## Metabolite changes in human MCF7 breast cancer cells after 16 h of mild nutrient starvation

MCF7 cells were moved from standard DMEM with fetal bovine serum to a medium with lower glucose (5 mM) and glutamine (2 mM) plus dialyzed serum for 16 hours. This mild fasting was used to reduce cytosolic acetyl-CoA, which the study links to induction of mitophagy through the mitochondrial outer-membrane protein NLRX1. Metabolites were measured by GC-MS.

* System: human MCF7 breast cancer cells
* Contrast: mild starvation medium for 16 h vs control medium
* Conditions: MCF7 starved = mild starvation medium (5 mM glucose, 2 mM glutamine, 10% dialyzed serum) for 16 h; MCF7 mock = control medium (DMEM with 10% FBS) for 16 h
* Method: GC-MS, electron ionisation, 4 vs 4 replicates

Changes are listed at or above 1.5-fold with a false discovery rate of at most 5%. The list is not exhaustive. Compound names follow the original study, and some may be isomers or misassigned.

Of 30 compounds compared, none was higher and 3 lower in “MCF7 starved” than in “MCF7 mock”.

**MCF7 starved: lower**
Metabolite	Fold	Same direction in
Glutamine	1.9x	4/4
Malic acid	1.7x	4/4
Fumaric acid	1.5x	4/4

Glutamine and the TCA cycle acids malate and fumarate decrease. This points to reduced glutamine-driven anaplerosis when the medium supplies less glutamine.